== TGGT1_208030 (Microneme protein MIC4), Toxoplasma gondii ==

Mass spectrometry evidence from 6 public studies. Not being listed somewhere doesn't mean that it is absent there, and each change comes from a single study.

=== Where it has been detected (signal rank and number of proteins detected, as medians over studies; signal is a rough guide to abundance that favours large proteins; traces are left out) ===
- tachyzoites: rank 150 of 4400 (3 studies, 53 to 160)
- cultured cells: rank 150 of 2600 (1 study)

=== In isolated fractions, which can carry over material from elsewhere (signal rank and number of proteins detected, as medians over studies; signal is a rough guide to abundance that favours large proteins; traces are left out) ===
- tachyzoites, vesicle-depleted supernatant: rank 41 of 510 (1 study)
- tachyzoites, secreted proteins: rank 66 of 610 (1 study)

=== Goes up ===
- Toxoplasma gondii infection vs uninfected, in cultured human cells: quantified only in infected (n=6)